Title: Saccharomyces cerevisiae E3 ubiquitin-protein ligase linker protein MMS1 (MMS1)

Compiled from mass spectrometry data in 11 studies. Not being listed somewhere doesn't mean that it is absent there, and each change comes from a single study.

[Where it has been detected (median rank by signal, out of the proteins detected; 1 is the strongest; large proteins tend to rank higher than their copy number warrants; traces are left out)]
• cultured cells [rank 2300 of 3800 (10 studies, middle half 1600 to 2300)]

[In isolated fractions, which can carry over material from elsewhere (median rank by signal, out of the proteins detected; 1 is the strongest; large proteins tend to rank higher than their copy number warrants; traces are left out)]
• cultured cells, 78,000 g pellet [rank 800 of 2800 (1 study)]

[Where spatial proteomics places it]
• nucleus [yeast cells]

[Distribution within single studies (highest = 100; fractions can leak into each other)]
• fractions of cultured cells: 78,000 g pellet 100, 24,000 g pellet 72, 12,000 g pellet 61, 6,000 g pellet 52, down to 1,000 g pellet 13

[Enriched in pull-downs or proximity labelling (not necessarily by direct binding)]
• Pwp2-GFP pull-down vs GFP alone, both with empty vector, in GFP-Trap pull-downs from baker's yeast cells: quantified only in Pwp2 ev (n=4)
• Utp18-GFP pull-down vs GFP alone, both with empty vector, in GFP-Trap pull-downs from baker's yeast cells: quantified only in Utp18 ev (n=4)
• Utp18-GFP pull-down vs GFP alone, both with b2-DHFR clogger induced, in GFP-Trap pull-downs from baker's yeast cells: quantified only in Utp18 clogger (n=4)